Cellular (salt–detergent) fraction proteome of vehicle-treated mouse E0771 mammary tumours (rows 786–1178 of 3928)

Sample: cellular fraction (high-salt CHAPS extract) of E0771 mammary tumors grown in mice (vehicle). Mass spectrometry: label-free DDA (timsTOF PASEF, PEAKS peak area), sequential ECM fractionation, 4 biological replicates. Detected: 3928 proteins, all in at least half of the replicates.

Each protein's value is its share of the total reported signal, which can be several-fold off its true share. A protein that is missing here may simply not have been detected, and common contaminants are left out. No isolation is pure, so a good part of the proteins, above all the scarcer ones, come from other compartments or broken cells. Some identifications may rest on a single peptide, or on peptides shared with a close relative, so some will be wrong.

rank	gene_name	protein	share (ppm)	detected_in
786	Rhoa	Transforming protein RhoA	210	4/4
787	Rsl1d1	Ribosomal L1 domain-containing protein 1	210	4/4
788	Ccar1	Cell division cycle and apoptosis regulator protein 1	210	4/4
789	Snrpd2	Small nuclear ribonucleoprotein Sm D2	200	4/4
790	Pnpt1	Polyribonucleotide nucleotidyltransferase 1, mitochondrial	200	4/4
791	Atl3	Atlastin-3	200	4/4
792	Ddx6	Probable ATP-dependent RNA helicase DDX6	200	4/4
793	Smc2	Structural maintenance of chromosomes protein 2	200	4/4
794	Cops5	COP9 signalosome complex subunit 5	200	4/4
795	Snx5	Sorting nexin-5	200	4/4
796	Hpx	Hemopexin	200	4/4
797	Psme2	Proteasome activator complex subunit 2	200	4/4
798	Bpnt1	3'(2'),5'-bisphosphate nucleotidase 1	200	4/4
799	Fkbp5	Peptidyl-prolyl cis-trans isomerase FKBP5	200	4/4
800	Dnaja1	DnaJ homolog subfamily A member 1	200	4/4
801	Rbbp4	Histone-binding protein RBBP4	200	4/4
802	Tmem43	Transmembrane protein 43	200	4/4
803	Abcf2	ATP-binding cassette sub-family F member 2	190	4/4
804	Nmt2	Glycylpeptide N-tetradecanoyltransferase 2	190	4/4
805	Xpnpep1	Xaa-Pro aminopeptidase 1	190	4/4
806	Ugdh	UDP-glucose 6-dehydrogenase	190	4/4
807	Nmt1	Glycylpeptide N-tetradecanoyltransferase 1	190	4/4
808	Gdi1	Rab GDP dissociation inhibitor alpha	190	4/4
809	S100a11	Protein S100-A11	190	4/4
810	Rpl29	Large ribosomal subunit protein eL29	190	4/4
811	Myadm	Myeloid-associated differentiation marker	190	4/4
812	Oas3	2'-5'-oligoadenylate synthase 3	190	4/4
813	Grpel1	GrpE protein homolog 1, mitochondrial	190	4/4
814	Hspa4l	Heat shock 70 kDa protein 4L	190	4/4
815	Uba2	SUMO-activating enzyme subunit 2	190	4/4
816	Usp7	Ubiquitin carboxyl-terminal hydrolase 7	190	4/4
817	Stoml2	Stomatin-like protein 2, mitochondrial	190	4/4
818	Cd63	CD63 antigen	190	4/4
819	Arpc3	Actin-related protein 2/3 complex subunit 3	190	4/4
820	Npm3	Nucleoplasmin-3	190	4/4
821	Dnm1	Dynamin-1	190	4/4
822	Tmsb10	Thymosin beta-10	190	4/4
823	Sdhb	Succinate dehydrogenase [ubiquinone] iron-sulfur subunit, mitochondrial	190	4/4
824	Chd4	Chromodomain-helicase-DNA-binding protein 4	190	4/4
825	F13a1	Coagulation factor XIII A chain	190	4/4
826	Cars1	Cysteine--tRNA ligase, cytoplasmic	190	4/4
827	Cdk6	Cyclin-dependent kinase 6	190	4/4
828	Ipo7	Importin-7	190	4/4
829	Ivd	Isovaleryl-CoA dehydrogenase, mitochondrial	190	4/4
830	Tmed9	Transmembrane emp24 domain-containing protein 9	190	4/4
831	Gcn1	Stalled ribosome sensor GCN1	190	4/4
832	Naca	Nascent polypeptide-associated complex subunit alpha, muscle-specific form	190	4/4
833	Ppp2r2a	Serine/threonine-protein phosphatase 2A 55 kDa regulatory subunit B alpha isoform	180	4/4
834	Esyt1	Extended synaptotagmin-1	180	4/4
835	Cops2	COP9 signalosome complex subunit 2	180	4/4
836	Dctn1	Dynactin subunit 1	180	4/4
837	Sae1	SUMO-activating enzyme subunit 1	180	4/4
838	Pds5b	Sister chromatid cohesion protein PDS5 homolog B	180	4/4
839	Unc80	Protein unc-80 homolog	180	2/4
840	Ranbp1	Ran-specific GTPase-activating protein	180	4/4
841	Xpo5	Exportin-5	180	4/4
842	Acsl4	Long-chain-fatty-acid--CoA ligase 4	180	4/4
843	Dnm2	Dynamin-2	180	4/4
844	Arf1	ADP-ribosylation factor 1	180	4/4
845	Sqstm1	Sequestosome-1	180	4/4
846	Tubb4b	Tubulin beta-4B chain	180	4/4
847	Ilf3	Interleukin enhancer-binding factor 3	180	4/4
848	Psmb7	Proteasome subunit beta type-7	180	4/4
849	Srsf7	Serine/arginine-rich splicing factor 7	180	4/4
850	Decr1	2,4-dienoyl-CoA reductase [(3E)-enoyl-CoA-producing], mitochondrial	180	4/4
851	Ddx3x	ATP-dependent RNA helicase DDX3X	180	4/4
852	Ap2a2	AP-2 complex subunit alpha-2	180	4/4
853	Ktn1	Kinectin	180	4/4
854	Ptpn6	Tyrosine-protein phosphatase non-receptor type 6	180	4/4
855	Lman2	Vesicular integral-membrane protein VIP36	180	4/4
856	Abcf1	ATP-binding cassette sub-family F member 1	180	4/4
857	Cyc1	Cytochrome c1, heme protein, mitochondrial	180	4/4
858	Psme3	Proteasome activator complex subunit 3	180	4/4
859	Acp1	Low molecular weight phosphotyrosine protein phosphatase	180	4/4
860	Ehd1	EH domain-containing protein 1	180	4/4
861	Metap2	Methionine aminopeptidase 2	180	4/4
862	Hnrnpul2	Heterogeneous nuclear ribonucleoprotein U-like protein 2	180	4/4
863	Cops6	COP9 signalosome complex subunit 6	170	4/4
864	Asl	Argininosuccinate lyase	170	4/4
865	Ctsz	Cathepsin Z	170	4/4
866	Plaa	Phospholipase A-2-activating protein	170	4/4
867	Ero1a	ERO1-like protein alpha	170	4/4
868	Lamp1	Lysosome-associated membrane glycoprotein 1	170	4/4
869	Pdlim2	PDZ and LIM domain protein 2	170	4/4
870	Pus7	Pseudouridylate synthase 7 homolog	170	4/4
871	Eif4e	Eukaryotic translation initiation factor 4E	170	4/4
872	Psmd14	26S proteasome non-ATPase regulatory subunit 14	170	4/4
873	Adprh	ADP-ribosylhydrolase ARH1	170	4/4
874	Arf4	ADP-ribosylation factor 4	170	4/4
875	Uchl3	Ubiquitin carboxyl-terminal hydrolase isozyme L3	170	4/4
876	Me2	NAD-dependent malic enzyme, mitochondrial	170	4/4
877	Pmpca	Mitochondrial-processing peptidase subunit alpha	170	4/4
878	Ikbip	Inhibitor of nuclear factor kappa-B kinase-interacting protein	170	4/4
879	Psmb9	Proteasome subunit beta type-9	170	4/4
880	Lypla1	Acyl-protein thioesterase 1	170	4/4
881	Sfxn3	Sideroflexin-3	170	4/4
882	Itga6	Integrin alpha-6	170	4/4
883	Dnm1l	Dynamin-1-like protein	160	4/4
884	Get3	ATPase GET3	160	4/4
885	Pgp	Glycerol-3-phosphate phosphatase	160	4/4
886	FAM120A	Constitutive coactivator of PPAR-gamma-like protein 1	160	4/4
887	Ints3	Integrator complex subunit 3	160	4/4
888	Actr1a	Alpha-centractin	160	4/4
889	Gpx1	Glutathione peroxidase 1	160	4/4
890	Pdcd11	Protein RRP5 homolog	160	4/4
891	U2af1	Splicing factor U2AF 35 kDa subunit	160	4/4
892	Plp2	Proteolipid protein 2	160	4/4
893	Srp54	Signal recognition particle subunit SRP54	160	4/4
894	Arf5	ADP-ribosylation factor 5	160	4/4
895	Ap2b1	AP-2 complex subunit beta	160	4/4
896	Pura	Transcriptional activator protein Pur-alpha	160	4/4
897	Suclg2	Succinate--CoA ligase [GDP-forming] subunit beta, mitochondrial	160	4/4
898	Sec13	Protein SEC13 homolog	160	4/4
899	Cast	Calpastatin	160	4/4
900	Idh3g	Isocitrate dehydrogenase [NAD] subunit gamma 1, mitochondrial	160	4/4
901	Erh	Enhancer of rudimentary homolog	160	4/4
902	Rab21	Ras-related protein Rab-21	160	4/4
903	Srrt	Serrate RNA effector molecule homolog	160	4/4
904	Rap1b	Ras-related protein Rap-1b	160	4/4
905	Uba6	Ubiquitin-like modifier-activating enzyme 6	160	4/4
906	Cbx3	Chromobox protein homolog 3	160	4/4
907	Dnaja2	DnaJ homolog subfamily A member 2	160	4/4
908	Rab18	Ras-related protein Rab-18	160	4/4
909	Tsr1	Pre-rRNA-processing protein TSR1 homolog	160	4/4
910	Tmsb4x	Thymosin beta-4	150	4/4
911	Rpl35a	Large ribosomal subunit protein eL33	150	4/4
912	Map4	Microtubule-associated protein 4	150	4/4
913	Gaa	Lysosomal alpha-glucosidase	150	4/4
914	Ctsl	Procathepsin L	150	4/4
915	Cmpk1	UMP-CMP kinase	150	4/4
916	Dync1i2	Cytoplasmic dynein 1 intermediate chain 2	150	4/4
917	Napa	Alpha-soluble NSF attachment protein	150	4/4
918	Coro1b	Coronin-1B	150	4/4
919	Mmut	Methylmalonyl-CoA mutase, mitochondrial	150	4/4
920	Vps29	Vacuolar protein sorting-associated protein 29	150	4/4
921	Gnas	Guanine nucleotide-binding protein G(s) subunit alpha isoforms short	150	4/4
922	Slc16a1	Monocarboxylate transporter 1	150	4/4
923	Fth1	Ferritin heavy chain	150	4/4
924	Samd9l	Sterile alpha motif domain-containing protein 9-like	150	4/4
925	Nup93	Nuclear pore complex protein Nup93	150	4/4
926	Snrnp40	U5 small nuclear ribonucleoprotein 40 kDa protein	150	4/4
927	Rpa1	Replication protein A 70 kDa DNA-binding subunit	150	4/4
928	Fus	RNA-binding protein FUS	150	4/4
929	Arf6	ADP-ribosylation factor 6	150	4/4
930	Pitpna	Phosphatidylinositol transfer protein alpha isoform	150	4/4
931	Gusb	Beta-glucuronidase	150	4/4
932	Fto	Alpha-ketoglutarate-dependent dioxygenase FTO	150	4/4
933	Gps1	COP9 signalosome complex subunit 1	150	4/4
934	Rock2	Rho-associated protein kinase 2	150	4/4
935	Vasp	Vasodilator-stimulated phosphoprotein	150	4/4
936	Itpa	Inosine triphosphate pyrophosphatase	150	4/4
937	Ap1b1	AP-1 complex subunit beta-1	150	4/4
938	Tbc1d15	TBC1 domain family member 15	150	4/4
939	Stat3	Signal transducer and activator of transcription 3	150	4/4
940	Ranbp2	E3 SUMO-protein ligase RanBP2	150	4/4
941	Ugp2	UTP--glucose-1-phosphate uridylyltransferase	150	4/4
942	Bop1	Ribosome biogenesis protein BOP1	150	4/4
943	Epb41l2	Band 4.1-like protein 2	150	4/4
944	Ppfibp1	Liprin-beta-1	140	4/4
945	Actl6a	Actin-like protein 6A	140	4/4
946	Bax	Apoptosis regulator BAX	140	4/4
947	Sacm1l	Phosphatidylinositol-3-phosphatase SAC1	140	4/4
948	Rbmxl1	RNA binding motif protein, X-linked-like-1	140	4/4
949	Nifk	MKI67 FHA domain-interacting nucleolar phosphoprotein	140	4/4
950	Tmod3	Tropomodulin-3	140	4/4
951	Gsr	Glutathione reductase, mitochondrial	140	4/4
952	Parp3	Protein mono-ADP-ribosyltransferase PARP3	140	4/4
953	Snrpa1	U2 small nuclear ribonucleoprotein A'	140	4/4
954	Ces1c	Carboxylesterase 1C	140	4/4
955	Msh2	DNA mismatch repair protein Msh2	140	4/4
956	Plpbp	Pyridoxal phosphate homeostasis protein	140	4/4
957	Snrpd1	Small nuclear ribonucleoprotein Sm D1	140	4/4
958	Ly6a	Lymphocyte antigen 6A-2/6E-1	140	4/4
959	Mri1	Methylthioribose-1-phosphate isomerase	140	4/4
960	Hcfc1	Host cell factor 1	140	4/4
961	Tomm70	Mitochondrial import receptor subunit TOM70	140	4/4
962	Bcat2	Branched-chain-amino-acid aminotransferase, mitochondrial	140	4/4
963	Nln	Neurolysin, mitochondrial	140	4/4
964	Dab2	Disabled homolog 2	140	4/4
965	Copz1	Coatomer subunit zeta-1	140	4/4
966	Acadm	Medium-chain specific acyl-CoA dehydrogenase, mitochondrial	140	4/4
967	Inpp1	Inositol polyphosphate 1-phosphatase	140	4/4
968	Ckap5	Cytoskeleton-associated protein 5	140	4/4
969	Tpm3	Tropomyosin alpha-3 chain	140	4/4
970	Ifitm3	Interferon-induced transmembrane protein 3	140	4/4
971	Lamtor2	Ragulator complex protein LAMTOR2	140	4/4
972	Agk	Acylglycerol kinase, mitochondrial	140	4/4
973	Mlkl	Mixed lineage kinase domain-like protein	140	4/4
974	Pmpcb	Mitochondrial-processing peptidase subunit beta	140	4/4
975	Rps28	Small ribosomal subunit protein eS28	140	4/4
976	Top2b	DNA topoisomerase 2-beta	140	4/4
977	Hdac1	Histone deacetylase 1	140	4/4
978	Magohb	Protein mago nashi homolog 2	140	4/4
979	Ddost	Dolichyl-diphosphooligosaccharide--protein glycosyltransferase 48 kDa subunit	130	4/4
980	Rnmt	mRNA cap guanine-N(7) methyltransferase	130	4/4
981	Eps15	Epidermal growth factor receptor substrate 15	130	4/4
982	Cycs	Cytochrome c, somatic	130	4/4
983	Rnpep	Aminopeptidase B	130	4/4
984	Dhfr	Dihydrofolate reductase	130	4/4
985	Ak2	Adenylate kinase 2, mitochondrial	130	4/4
986	Ncapd2	Condensin complex subunit 1	130	4/4
987	Pyhin1	Pyrin and HIN domain-containing protein 1	130	4/4
988	Rtn3	Reticulon-3	130	4/4
989	Cope	Coatomer subunit epsilon	130	4/4
990	Ptrh2	Peptidyl-tRNA hydrolase 2, mitochondrial	130	4/4
991	Dbnl	Drebrin-like protein	130	4/4
992	Ddx19a	ATP-dependent RNA helicase DDX19A	130	4/4
993	Polr2b	DNA-directed RNA polymerase II subunit RPB2	130	4/4
994	Bag6	Large proline-rich protein BAG6	130	4/4
995	Vps26a	Vacuolar protein sorting-associated protein 26A	130	4/4
996	Ap1m1	AP-1 complex subunit mu-1	130	4/4
997	Lgmn	Legumain	130	4/4
998	Strn	Striatin	130	4/4
999	Psmb6	Proteasome subunit beta type-6	130	4/4
1000	Smu1	WD40 repeat-containing protein SMU1	130	4/4
1001	Apeh	Acylamino-acid-releasing enzyme	130	4/4
1002	Wdr12	Ribosome biogenesis protein WDR12	130	4/4
1003	Ccar2	Cell cycle and apoptosis regulator protein 2	130	4/4
1004	Hdgf	Hepatoma-derived growth factor	130	4/4
1005	Aatf	Protein AATF	130	4/4
1006	Acsl3	Fatty acid CoA ligase Acsl3	130	4/4
1007	Mydgf	Myeloid-derived growth factor	130	4/4
1008	Ethe1	Persulfide dioxygenase ETHE1, mitochondrial	130	4/4
1009	Tmx3	Protein disulfide-isomerase TMX3	130	4/4
1010	Irgm1	Immunity-related GTPase family M protein 1	130	4/4
1011	P4ha1	Prolyl 4-hydroxylase subunit alpha-1	130	4/4
1012	Polr2a	DNA-directed RNA polymerase II subunit RPB1	130	4/4
1013	Mtrex	Exosome RNA helicase MTR4	130	4/4
1014	Tbl3	Transducin beta-like protein 3	130	4/4
1015	Atg7	Ubiquitin-like modifier-activating enzyme ATG7	130	4/4
1016	Sec11a	Signal peptidase complex catalytic subunit SEC11A	130	4/4
1017	Bzw1	eIF5-mimic protein 2	130	4/4
1018	Psmb10	Proteasome subunit beta type-10	130	4/4
1019	Ptgr1	Prostaglandin reductase 1	130	4/4
1020	Serpinf1	Pigment epithelium-derived factor	130	4/4
1021	Ak1	Adenylate kinase isoenzyme 1	130	4/4
1022	Arl8b	ADP-ribosylation factor-like protein 8B	130	4/4
1023	Tm9sf2	Transmembrane 9 superfamily member 2	120	4/4
1024	Atxn10	Ataxin-10	120	4/4
1025	Tuba1c	Tubulin alpha-1C chain	120	4/4
1026	Snrnp70	U1 small nuclear ribonucleoprotein 70 kDa	120	4/4
1027	Mov10	Putative helicase MOV-10	120	4/4
1028	Adk	Adenosine kinase	120	4/4
1029	Iap	IgE-binding protein	120	4/4
1030	Sec22b	Vesicle-trafficking protein SEC22b	120	4/4
1031	Cnot1	CCR4-NOT transcription complex subunit 1	120	4/4
1032	Samm50	Sorting and assembly machinery component 50 homolog	120	4/4
1033	Camk2d	Calcium/calmodulin-dependent protein kinase type II subunit delta	120	4/4
1034	Timm44	Mitochondrial import inner membrane translocase subunit TIM44	120	4/4
1035	Ndufs2	NADH dehydrogenase [ubiquinone] iron-sulfur protein 2, mitochondrial	120	4/4
1036	Mta2	Metastasis-associated protein MTA2	120	4/4
1037	Cnbp	CCHC-type zinc finger nucleic acid binding protein	120	4/4
1038	Tgm2	Protein-glutamine gamma-glutamyltransferase 2	120	4/4
1039	Acaca	Acetyl-CoA carboxylase 1	120	4/4
1040	Syne2	Nesprin-2	120	4/4
1041	P4ha2	Prolyl 4-hydroxylase subunit alpha-2	120	4/4
1042	Ube2v1	Ubiquitin-conjugating enzyme E2 variant 1	120	4/4
1043	Tgfbi	Transforming growth factor-beta-induced protein ig-h3	120	4/4
1044	Adrm1	Proteasomal ubiquitin receptor ADRM1	120	4/4
1045	Emc1	ER membrane protein complex subunit 1	120	4/4
1046	Acad9	Complex I assembly factor ACAD9, mitochondrial	120	4/4
1047	Cnn2	Calponin-2	120	4/4
1048	Twf2	Twinfilin-2	120	4/4
1049	Itga5	Integrin alpha-5	120	4/4
1050	Ndufv1	NADH dehydrogenase [ubiquinone] flavoprotein 1, mitochondrial	120	4/4
1051	Csnk2a2	Casein kinase II subunit alpha'	120	4/4
1052	Clns1a	Methylosome subunit pICln	120	4/4
1053	Tra2b	Transformer-2 protein homolog beta	120	4/4
1054	Sfxn1	Sideroflexin-1	120	4/4
1055	Tiprl	TIP41-like protein	120	4/4
1056	Serbp1	SERPINE1 mRNA-binding protein 1	120	4/4
1057	Uba3	NEDD8-activating enzyme E1 catalytic subunit	120	4/4
1058	Ca2	Carbonic anhydrase 2	120	4/4
1059	Hnrnph1	Heterogeneous nuclear ribonucleoprotein H	120	4/4
1060	Mpst	3-mercaptopyruvate sulfurtransferase	120	4/4
1061	Prpsap1	Phosphoribosyl pyrophosphate synthase-associated protein 1	120	4/4
1062	Nub1	NEDD8 ultimate buster 1	110	4/4
1063	Ddx27	Probable ATP-dependent RNA helicase DDX27	110	4/4
1064	G3bp2	Ras GTPase-activating protein-binding protein 2	110	4/4
1065	Pon3	Serum paraoxonase/lactonase 3	110	4/4
1066	Nap1l4	Nucleosome assembly protein 1-like 4	110	4/4
1067	Rdh11	Retinol dehydrogenase 11	110	4/4
1068	Lss	Lanosterol synthase	110	4/4
1069	Ndufa9	NADH dehydrogenase [ubiquinone] 1 alpha subcomplex subunit 9, mitochondrial	110	4/4
1070	Ppm1g	Protein phosphatase 1G	110	4/4
1071	Mtch2	Mitochondrial carrier homolog 2	110	4/4
1072	Rpl36a	Large ribosomal subunit protein eL42	110	4/4
1073	Parp9	Protein mono-ADP-ribosyltransferase PARP9	110	4/4
1074	Cpne3	Copine-3	110	4/4
1075	Xpot	Exportin-T	110	4/4
1076	Pes1	Pescadillo homolog	110	4/4
1077	Prkaa1	5'-AMP-activated protein kinase catalytic subunit alpha-1	110	4/4
1078	Gchfr	GTP cyclohydrolase 1 feedback regulatory protein	110	4/4
1079	Cul1	Cullin-1	110	4/4
1080	Sar1b	Small COPII coat GTPase SAR1B	110	4/4
1081	Naga	Alpha-N-acetylgalactosaminidase	110	4/4
1082	Pdp1	[Pyruvate dehydrogenase [acetyl-transferring]]-phosphatase 1, mitochondrial	110	4/4
1083	Sbds	Ribosome maturation protein SBDS	110	4/4
1084	Acadvl	Very long-chain specific acyl-CoA dehydrogenase, mitochondrial	110	4/4
1085	Rbm14	RNA-binding protein 14	110	4/4
1086	Dctn2	Dynactin subunit 2	110	4/4
1087	Sf3a2	Splicing factor 3A subunit 2	110	4/4
1088	Ctnnd1	Catenin delta-1	110	4/4
1089	Uchl5	Ubiquitin carboxyl-terminal hydrolase isozyme L5	110	4/4
1090	Tmco1	Calcium load-activated calcium channel	110	4/4
1091	Snrpg	Small nuclear ribonucleoprotein G	110	4/4
1092	Ssr1	Translocon-associated protein subunit alpha	110	4/4
1093	Ewsr1	RNA-binding protein EWS	110	4/4
1094	Prmt5	Protein arginine N-methyltransferase 5	110	4/4
1095	C1qbp	Complement component 1 Q subcomponent-binding protein, mitochondrial	110	4/4
1096	Lbr	Delta(14)-sterol reductase LBR	110	4/4
1097	Myl12b	Myosin regulatory light chain 12B	110	4/4
1098	Prpf6	Pre-mRNA-processing factor 6	110	4/4
1099	Rad23b	UV excision repair protein RAD23 homolog B	110	4/4
1100	Sec63	Translocation protein SEC63 homolog	110	4/4
1101	Tsfm	Elongation factor Ts, mitochondrial	110	4/4
1102	Eif2ak2	Interferon-induced, double-stranded RNA-activated protein kinase	110	4/4
1103	Polr1a	DNA-directed RNA polymerase I subunit RPA1	110	4/4
1104	Bcat1	Branched-chain-amino-acid aminotransferase, cytosolic	110	4/4
1105	Rpf2	Ribosome production factor 2 homolog	100	4/4
1106	Sar1a	Small COPII coat GTPase SAR1A	100	4/4
1107	Cdc37	Hsp90 co-chaperone Cdc37	100	4/4
1108	Cyp51a1	Lanosterol 14-alpha demethylase	100	4/4
1109	Slc25a11	Mitochondrial 2-oxoglutarate/malate carrier protein	100	4/4
1110	Rdx	Radixin	100	4/4
1111	Gfpt1	Glutamine--fructose-6-phosphate aminotransferase [isomerizing] 1	100	4/4
1112	Ptk2b	Protein-tyrosine kinase 2-beta	100	4/4
1113	Clpp	ATP-dependent Clp protease proteolytic subunit, mitochondrial	100	4/4
1114	Serpinb1a	Leukocyte elastase inhibitor A	100	4/4
1115	Acsl5	Long-chain-fatty-acid--CoA ligase 5	100	4/4
1116	Txndc17	Thioredoxin domain-containing protein 17	100	4/4
1117	Cnn3	Calponin-3	100	4/4
1118	H3c2	Histone H3.2	100	3/4
1119	Pnkp	Bifunctional polynucleotide phosphatase/kinase	100	4/4
1120	Dad1	Dolichyl-diphosphooligosaccharide--protein glycosyltransferase subunit DAD1	100	4/4
1121	Kng1	Kininogen-1	100	4/4
1122	Pmm2	Phosphomannomutase 2	100	4/4
1123	Plg	Plasminogen	100	4/4
1124	Smchd1	Structural maintenance of chromosomes flexible hinge domain-containing protein 1	100	4/4
1125	Sf3a3	Splicing factor 3A subunit 3	100	4/4
1126	Gbp3	Guanylate-binding protein 3	100	4/4
1127	Larp1	La-related protein 1	100	4/4
1128	Timm50	Mitochondrial import inner membrane translocase subunit TIM50	100	4/4
1129	Nudt21	Cleavage and polyadenylation specificity factor subunit 5	100	4/4
1130	Sgta	Small glutamine-rich tetratricopeptide repeat-containing protein alpha	100	4/4
1131	Apoa1	Apolipoprotein A-I	100	4/4
1132	M6pr	Cation-dependent mannose-6-phosphate receptor	100	4/4
1133	Spcs2	Signal peptidase complex subunit 2	100	4/4
1134	Dync1li1	Cytoplasmic dynein 1 light intermediate chain 1	100	4/4
1135	Prpf31	U4/U6 small nuclear ribonucleoprotein Prp31	100	4/4
1136	Rprd1b	Regulation of nuclear pre-mRNA domain-containing protein 1B	100	4/4
1137	Alad	Delta-aminolevulinic acid dehydratase	100	4/4
1138	Tmx4	Thioredoxin-related transmembrane protein 4	100	4/4
1139	Fermt2	Fermitin family homolog 2	99	4/4
1140	Rab11b	Ras-related protein Rab-11B	99	4/4
1141	Mecr	Enoyl-[acyl-carrier-protein] reductase, mitochondrial	99	4/4
1142	Dock7	Dedicator of cytokinesis protein 7	99	4/4
1143	Mpp1	55 kDa erythrocyte membrane protein	98	4/4
1144	Reep5	Receptor expression-enhancing protein 5	98	4/4
1145	Ptpn1	Tyrosine-protein phosphatase non-receptor type 1	98	4/4
1146	Eif3g	Eukaryotic translation initiation factor 3 subunit G	97	4/4
1147	Ddx20	Probable ATP-dependent RNA helicase DDX20	97	4/4
1148	Gemin5	Gem-associated protein 5	97	4/4
1149	Ap2a1	AP-2 complex subunit alpha-1	97	4/4
1150	Ldlr	Low-density lipoprotein receptor	97	4/4
1151	Raver1	Ribonucleoprotein PTB-binding 1	97	4/4
1152	Apmap	Adipocyte plasma membrane-associated protein	97	4/4
1153	Vtn	Vitronectin	96	4/4
1154	Pold1	DNA polymerase delta catalytic subunit	96	4/4
1155	Papss1	Bifunctional 3'-phosphoadenosine 5'-phosphosulfate synthase 1	96	4/4
1156	Nploc4	Nuclear protein localization protein 4 homolog	96	4/4
1157	Clta	Clathrin light chain A	96	4/4
1158	Ncln	BOS complex subunit NCLN	96	4/4
1159	Rab5a	Ras-related protein Rab-5A	95	4/4
1160	Exosc4	Exosome complex component RRP41	95	4/4
1161	Purb	Transcriptional regulator protein Pur-beta	95	4/4
1162	Pfkm	ATP-dependent 6-phosphofructokinase, muscle type	95	4/4
1163	Tomm34	Mitochondrial import receptor subunit TOM34	95	4/4
1164	Cops7a	COP9 signalosome complex subunit 7a	95	4/4
1165	Gnai3	Guanine nucleotide-binding protein G(i) subunit alpha-3	94	4/4
1166	Nfkb1	Nuclear factor NF-kappa-B p105 subunit	94	4/4
1167	Ifi35	Interferon-induced 35 kDa protein homolog	94	4/4
1168	Polr1c	DNA-directed RNA polymerases I and III subunit RPAC1	94	4/4
1169	Ppp1ca	Serine/threonine-protein phosphatase PP1-alpha catalytic subunit	93	4/4
1170	Cyp20a1	Cytochrome P450 20A1	93	4/4
1171	Gmds	GDP-mannose 4,6 dehydratase	93	4/4
1172	Cdk4	Cyclin-dependent kinase 4	93	4/4
1173	Naa50	N-alpha-acetyltransferase 50	93	4/4
1174	Gapvd1	GTPase-activating protein and VPS9 domain-containing protein 1	92	4/4
1175	Erp29	Endoplasmic reticulum resident protein 29	92	4/4
1176	Plcb3	1-phosphatidylinositol 4,5-bisphosphate phosphodiesterase beta-3	92	4/4
1177	Prpf40a	Pre-mRNA-processing factor 40 homolog A	92	4/4
1178	Col4a1	Collagen alpha-1(IV) chain	92	4/4